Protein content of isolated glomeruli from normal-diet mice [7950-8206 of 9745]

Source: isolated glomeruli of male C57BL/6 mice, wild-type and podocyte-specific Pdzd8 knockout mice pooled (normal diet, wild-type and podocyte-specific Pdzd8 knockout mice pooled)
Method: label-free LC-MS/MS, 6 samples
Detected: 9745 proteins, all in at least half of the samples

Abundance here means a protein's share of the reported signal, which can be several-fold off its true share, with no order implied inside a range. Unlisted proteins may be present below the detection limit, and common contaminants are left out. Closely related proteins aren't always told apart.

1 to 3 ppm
gene,accession,protein
9130023H24Rik,Q8BG98,RIKEN cDNA 9130023H24 gene
A1cf,Q5YD48,APOBEC1 complementation factor
Abcc8,B2RUS7,"ATP-binding cassette, sub-family C (CFTR/MRP), member 8"
Ablim2,Q8BL65,Actin-binding LIM protein 2
Abtb3,Q6GQW0,Ankyrin repeat- and BTB/POZ domain-containing protein 3
Actn3,O88990,Alpha-actinin-3
Adat1,Q9JHI2,tRNA-specific adenosine deaminase 1
Adcy1,O88444,Adenylate cyclase type 1
Adcy5,P84309,Adenylate cyclase type 5
Agtpbp1,Q641K1,Cytosolic carboxypeptidase 1
Aldh1a3,Q9JHW9,Retinaldehyde dehydrogenase 3
Alkbh8,Q80Y20,tRNA (carboxymethyluridine(34)-5-O)-methyltransferase ALKBH8
Alyref2,Q9JJW6,Aly/REF export factor 2
Ankrd29,D3YVV3,Ankyrin repeat domain 29
Apbb1,Q9QXJ1,Amyloid beta precursor protein binding family B member 1
Apoa5,Q8C7G5,Apolipoprotein A-V
Apobec3,Q99J72,DNA dC->dU-editing enzyme APOBEC-3
Apoc4,Q61268,Apolipoprotein C-IV
Arl6ip4,Q9JM93,ADP-ribosylation factor-like protein 6-interacting protein 4
Atp8b2,P98199,Phospholipid-transporting ATPase ID
B4galt1,P15535,"Beta-1,4-galactosyltransferase 1"
Bach1,P97302,Transcription regulator protein BACH1
Bcl2,P10417,Apoptosis regulator Bcl-2
Bcl2l12,Q9D3J3,BCL2-like 12 (proline-rich)
Bicc1,Q99MQ1,Protein bicaudal C homolog 1
Bst1,Q64277,ADP-ribosyl cyclase/cyclic ADP-ribose hydrolase 2
Btbd7,Q8CFE5,BTB/POZ domain-containing protein 7
Camk1d,Q8BW96,Calcium/calmodulin-dependent protein kinase type 1D
Ccdc174,Q3U155,Coiled-coil domain-containing protein 174
Ccdc59,Q8R2N0,Thyroid transcription factor 1-associated protein 26
Ccdc71l,E9Q4T4,Coiled-coil domain-containing 71-like
Ccnl1,Q52KE7,Cyclin-L1
Ccp110,Q7TSH4,Centriolar coiled-coil protein of 110 kDa
Ccpg1,Q640L3,Cell cycle progression protein 1
Cd93,O89103,Complement component C1q receptor
Cdk1,P11440,Cyclin-dependent kinase 1
Cdnf,Q8CC36,Cerebral dopamine neurotrophic factor
Cebpb,P28033,CCAAT/enhancer-binding protein beta
Celf2,Q9Z0H4,CUGBP Elav-like family member 2
Cep44,Q5HZK1,Centrosomal protein of 44 kDa
Ces2h,F6Z9B9,Carboxylic ester hydrolase
Chek2,Q9Z265,Serine/threonine-protein kinase Chk2
Chka,O54804,Choline kinase alpha
Chrm3,Q9ERZ3,Muscarinic acetylcholine receptor M3
Cit,P49025,Citron Rho-interacting kinase
Clec2d,Q91V08,C-type lectin domain family 2 member D
Cox20,Q9D7J4,"Cytochrome c oxidase assembly protein COX20, mitochondrial"
Cpeb2,Q812E0,Cytoplasmic polyadenylation element-binding protein 2
Cpeb3,Q7TN99,Cytoplasmic polyadenylation element-binding protein 3
Cpn2,Q9DBB9,Carboxypeptidase N subunit 2
Ddi1,Q9DAF3,Protein DDI1 homolog 1
Ddr2,Q62371,Discoidin domain-containing receptor 2
Ddx28,Q9CWT6,Probable ATP-dependent RNA helicase DDX28
Dgke,Q9R1C6,Diacylglycerol kinase epsilon
Dhdds,Q99KU1,Dehydrodolichyl diphosphate synthase complex subunit Dhdds
Dhrs13,Q5SS80,Dehydrogenase/reductase SDR family member 13
Dnajc15,Q78YY6,DnaJ homolog subfamily C member 15
Dnajc25,A2ALW5,DnaJ homolog subfamily C member 25
Dyrk1b,Q9Z188,Dual specificity tyrosine-phosphorylation-regulated kinase 1B
Dzank1,Q8C008,Double zinc ribbon and ankyrin repeat-containing protein 1
E4f1,Q8CCE9,Transcription factor E4F1
Eaf1,Q9D4C5,ELL-associated factor 1
Eef2kmt,Q3UZW7,Protein-lysine N-methyltransferase EEF2KMT
Ephx3,Q3V1F8,Epoxide hydrolase 3
Evpl,Q9D952,Envoplakin
Exosc7,Q9D0M0,Exosome complex exonuclease RRP42
F9,P16294,Coagulation factor IX
Fam171a2,A2A699,Protein FAM171A2
Fbxo25,Q9D2Y6,F-box only protein 25
Fbxo33,Q8VE08,F-box only protein 33
Fbxo46,Q8BG80,F-box only protein 46
Fkbp14,P59024,Peptidyl-prolyl cis-trans isomerase FKBP14
Flcn,Q8QZS3,Folliculin
Fundc1,Q9DB70,FUN14 domain-containing protein 1
Furin,P23188,Furin
Galnt3,P70419,Polypeptide N-acetylgalactosaminyltransferase 3
Gemin6,Q9CX53,Gem-associated protein 6
Gemin8,Q8BHE1,Gem-associated protein 8
Ggact,Q923B0,Gamma-glutamylaminecyclotransferase
Ggnbp2,Q5SV77,Gametogenetin-binding protein 2
Gm14226,Q3TZL0,Envelope polyprotein
Gm4951,Q3UED7,Interferon-gamma-inducible GTPase Ifgga2 protein
Grcc10,O35127,Protein C10
H2-DMb2,Q31099,H2-M beta 2
H2-M3,Q31093,"Histocompatibility 2, M region locus 3"
Hoxc10,P31257,Homeobox protein Hox-C10
Ifrd2,Q9D8U0,Interferon-related developmental regulator 2
Ift20,Q61025,Intraflagellar transport protein 20 homolog
Ift46,Q9DB07,Intraflagellar transport protein 46 homolog
Igkv1-135,A0A0B4J1H7,Immunoglobulin kappa variable 1-135
Igkv12-41,P01635,Immunoglobulin kappa chain variable 12-41
Igkv14-126,A0A075B5K0,Immunoglobulin kappa variable 14-126
Igkv6-17,P01633,Immunoglobulin kappa chain variable 6-17
Il18,P70380,Interleukin-18
Imp3,Q921Y2,U3 small nucleolar ribonucleoprotein protein IMP3
Ing4,Q8C0D7,Inhibitor of growth protein 4
Inpp5e,Q9JII1,Phosphatidylinositol polyphosphate 5-phosphatase type IV
Iqce,Q6PCQ0,IQ domain-containing protein E
Jade2,Q6ZQF7,E3 ubiquitin-protein ligase Jade-2
Jarid2,Q62315,Protein Jumonji
Kat14,Q8CID0,Cysteine-rich protein 2-binding protein
Katnip,Q8C753,Katanin-interacting protein
Kctd15,Q8K0E1,BTB/POZ domain-containing protein KCTD15
Kdm8,Q9CXT6,Bifunctional peptidase and arginyl-hydroxylase JMJD5
Kiaa1328,Q6NZK5,Protein hinderin
Kifc5b,E9PUA5,Kinesin-like protein
Kmt5a,Q2YDW7,N-lysine methyltransferase KMT5A
Large1,Q9Z1M7,Xylosyl- and glucuronyltransferase LARGE1
Lbh,Q9CX60,Protein LBH
Leo1,Q5XJE5,RNA polymerase-associated protein LEO1
Lhfpl6,Q8BM86,LHFPL tetraspan subfamily member 6 protein
Lig4,Q8BTF7,DNA ligase 4
Lsm10,Q8QZX5,U7 snRNA-associated Sm-like protein LSm10
Lsr,Q99KG5,Lipolysis-stimulated lipoprotein receptor
Lyrm7,Q9DA03,Complex III assembly factor LYRM7
Maf1,Q9D0U6,Repressor of RNA polymerase III transcription MAF1 homolog
Map3k8,Q07174,Mitogen-activated protein kinase kinase kinase 8
Marchf6,Q6ZQ89,E3 ubiquitin-protein ligase MARCHF6
Med28,Q920D3,Mediator of RNA polymerase II transcription subunit 28
Mettl18,Q9CZ09,Histidine protein methyltransferase 1 homolog
Mettl4,Q3U034,N(6)-adenine-specific methyltransferase METTL4
Mettl7a2,Q5I0W6,Methyltransferase-like 7A2
Mllt1,Q9ERL0,Btk-PH-domain binding protein
Mpp3,O88910,MAGUK p55 subfamily member 3
Mrgbp,Q9DAT2,MRG/MORF4L-binding protein
Mrm3,Q5ND52,"rRNA methyltransferase 3, mitochondrial"
Mthfs,Q9D110,5-formyltetrahydrofolate cyclo-ligase
Mtss2,Q6P9S0,Protein MTSS 2
Myh6,Q02566,Myosin-6
Naa40,Q8VE10,N-alpha-acetyltransferase 40
Nabp2,Q8R2Y9,SOSS complex subunit B1
Nat14,Q8BVG8,Probable N-acetyltransferase 14
Ncapd3,Q6ZQK0,Condensin-2 complex subunit D3
Ndst2,P52850,Bifunctional heparan sulfate N-deacetylase/N-sulfotransferase 2
Ndufaf8,A2AMZ4,NADH dehydrogenase [ubiquinone] 1 alpha subcomplex assembly factor 8
Nectin3,Q9JLB9,Nectin-3
Nfatc3,P97305,"Nuclear factor of activated T-cells, cytoplasmic 3"
Nkd1,Q99MH6,Protein naked cuticle homolog 1
Noa1,Q9JJG9,Nitric oxide-associated protein 1
Npat,Q8BMA5,Protein NPAT
Nprl3,Q8VIJ8,GATOR1 complex protein NPRL3
Nsmce2,Q91VT1,E3 SUMO-protein ligase NSE2
Nudt13,Q8JZU0,"NAD(P)H pyrophosphatase NUDT13, mitochondrial"
Oaz2,O08608,Ornithine decarboxylase antizyme 2
Orc2,Q60862,Origin recognition complex subunit 2
P01665,P01665,Ig kappa chain V-III region PC 7043
P01674,P01674,Ig kappa chain V-III region PC 2154
Pbld2,Q9CXN7,Phenazine biosynthesis-like domain-containing protein 2
Pcdh18,Q8VHR0,Protocadherin 18
Pcdh7,A0A0A6YY83,Protocadherin 7
Pcdhga10,Q91XY9,Protocadherin gamma A10
Pex10,B1AUE5,Peroxisome biogenesis factor 10
Phf20,Q8BLG0,PHD finger protein 20
Phlda1,Q62392,Pleckstrin homology-like domain family A member 1
Pias3,O54714,E3 SUMO-protein ligase PIAS3
Pja2,Q80U04,E3 ubiquitin-protein ligase Praja-2
Plcl2,Q8K394,Inactive phospholipase C-like protein 2
Plpp2,Q9DAX2,Phospholipid phosphatase 2
Pmm1,O35621,Phosphomannomutase 1
Polg2,Q9QZM2,DNA polymerase subunit gamma-2
Polr1f,Q78WZ7,DNA-directed RNA polymerase I subunit RPA43
Porcn,Q9JJJ7,Protein-serine O-palmitoleoyltransferase porcupine
Pot1,Q91WC1,Protection of telomeres protein 1
Ppp1r9a,H3BJD6,"Protein phosphatase 1, regulatory subunit 9A"
Prickle1,Q3U5C7,Prickle-like protein 1
Prorp,Q8JZY4,Mitochondrial ribonuclease P catalytic subunit
Pstk,Q8BP74,L-seryl-tRNA(Sec) kinase
Pusl1,A2ADA5,tRNA pseudouridine synthase-like 1
Pycard,Q9EPB4,Apoptosis-associated speck-like protein containing a CARD
Pyroxd2,Q3U4I7,Pyridine nucleotide-disulfide oxidoreductase domain-containing protein 2
Q3UPC7,Q3UPC7,Uncharacterized protein KIAA0825 homolog
Q8R3C1,Q8R3C1,Uncharacterized protein C2orf42 homolog
Q9D7E4,Q9D7E4,UPF0449 protein C19orf25 homolog
Rab11fip2,G3XA57,Rab11 family-interacting protein 2
Rad9a,Q9Z0F6,Cell cycle checkpoint control protein RAD9A
Rassf5,Q5EBH1,Ras association domain-containing protein 5
Rbm38,Q62176,RNA-binding protein 38
Rbm43,Q99J64,RNA-binding protein 43
Rbms1,Q91W59,"RNA-binding motif, single-stranded-interacting protein 1"
Rcbtb1,Q6NXM2,RCC1 and BTB domain-containing protein 1
Rel,P15307,Proto-oncogene c-Rel
Rerg,Q8R367,Ras-related and estrogen-regulated growth inhibitor
Retnlg,Q8K426,Resistin-like gamma
Rhoq,Q8R527,Rho-related GTP-binding protein RhoQ
Rlf,A2A7F4,Rearranged L-myc fusion sequence
Rpf1,Q7TND5,Ribosome production factor 1
Rtn2,O70622,Reticulon-2
Rundc1,Q0VDN7,RUN domain-containing protein 1
Samd12,Q0VE29,Sterile alpha motif domain-containing protein 12
Scamp5,Q9JKD3,Secretory carrier-associated membrane protein 5
Sclt1,G5E861,Sodium channel and clathrin linker 1
Setdb2,Q8C267,Histone-lysine N-methyltransferase SETDB2
Slc16a7,O70451,Monocarboxylate transporter 2
Slc17a5,Q8BN82,Sialin
Slc1a5,P51912,Neutral amino acid transporter B(0)
Slc20a2,Q80UP8,Sodium-dependent phosphate transporter 2
Slc22a8,O88909,Organic anion transporter 3
Slc26a1,P58735,Sulfate anion transporter 1
Slc2a2,P14246,"Solute carrier family 2, facilitated glucose transporter member 2"
Slc2a3,P32037,"Solute carrier family 2, facilitated glucose transporter member 3"
Slc5a12,Q49B93,Sodium-coupled monocarboxylate transporter 2
Slc6a20b,O88575,Sodium- and chloride-dependent transporter XTRP3B
Slc7a5,Q9Z127,Large neutral amino acids transporter small subunit 1
Slco3a1,Q8R3L5,Solute carrier organic anion transporter family member 3A1
Slfn2,Q9Z0I6,Schlafen family member 2
Smo,P56726,Protein smoothened
Snx19,Q6P4T1,Sorting nexin-19
Sp1,O89090,Transcription factor Sp1
Spn,P15702,Leukosialin
Sppl2a,Q9JJF9,Signal peptide peptidase-like 2A
Stat5a,P42230,Signal transducer and activator of transcription 5A
Stradb,Q8K4T3,STE20-related kinase adapter protein beta
Suv39h1,O54864,Histone-lysine N-methyltransferase SUV39H1
Syngr1,O55100,Synaptogyrin-1
Taf13,P61216,Transcription initiation factor TFIID subunit 13
Tasor2,Q5DTT3,Protein TASOR 2
Tatdn2,B7ZNL9,TatD DNase domain-containing 2
Tent2,Q91YI6,Poly(A) RNA polymerase GLD2
Tfdp1,Q08639,Transcription factor Dp-1
Tfdp2,Q64163,Transcription factor Dp-2
Tfe3,Q64092,Transcription factor E3
Thap4,Q6P3Z3,Peroxynitrite isomerase THAP4
Tmco3,Q8BH01,Transmembrane and coiled-coil domain-containing protein 3
Tmem231,Q3U284,Transmembrane protein 231
Tmtc4,Q8BG19,Protein O-mannosyl-transferase TMTC4
Tnrc6a,Q3UHK8,Trinucleotide repeat-containing gene 6A protein
Tob1,Q61471,Protein Tob1
Tom1l1,Q923U0,TOM1-like protein 1
Topors,Q80Z37,E3 ubiquitin-protein ligase Topors
Tril,Q9DBY4,TLR4 interactor with leucine rich repeats
Tspyl4,Q8VD63,Testis-specific Y-encoded-like protein 4
Ttc19,Q8CC21,"Tetratricopeptide repeat protein 19, mitochondrial"
Tti1,Q91V83,TELO2-interacting protein 1 homolog
Tyw3,Q8BSA9,tRNA wybutosine-synthesizing protein 3 homolog
Ubash3b,Q8BGG7,Ubiquitin-associated and SH3 domain-containing protein B
Ulk2,Q9QY01,Serine/threonine-protein kinase ULK2
Usp31,E9Q6Y8,Ubiquitin-specific peptidase 31
Uxt,Q9WTZ0,Protein UXT
Vash1,Q8C1W1,Tubulinyl-Tyr carboxypeptidase 1
Vstm4,T1NXB5,V-set and transmembrane domain-containing protein 4
Wdcp,Q6NV72,WD repeat and coiled-coil-containing protein
Xylt2,Q9EPL0,Xylosyltransferase 2
Yae1d1,Q9DAY6,Yae1 domain-containing 1
Ybx3,Q9JKB3,Y-box-binding protein 3
Zbtb16,Q3UQ17,Zinc finger and BTB domain-containing 16
Zbtb44,Q8R0A2,Zinc finger and BTB domain-containing protein 44
Zbtb46,Q8BID6,Zinc finger and BTB domain-containing protein 46
Zbtb7c,Q8VCZ7,Zinc finger and BTB domain-containing protein 7C
Zc3h3,Q8CHP0,Zinc finger CCCH domain-containing protein 3
Zcchc4,Q8BKW4,rRNA N(6)-adenosine-methyltransferase ZCCHC4
Zcchc9,Q8R1J3,Zinc finger CCHC domain-containing protein 9
Zdhhc18,Q5Y5T2,Palmitoyltransferase ZDHHC18
Zdhhc3,Q8R173,Palmitoyltransferase ZDHHC3
Zmiz1,Q6P1E1,Zinc finger MIZ domain-containing protein 1
Znf106,O88466,Zinc finger protein 106
Znf655,Q9CZP3,Zinc finger protein 655
Zscan25,B2RX31,Zinc finger and SCAN domain-containing 25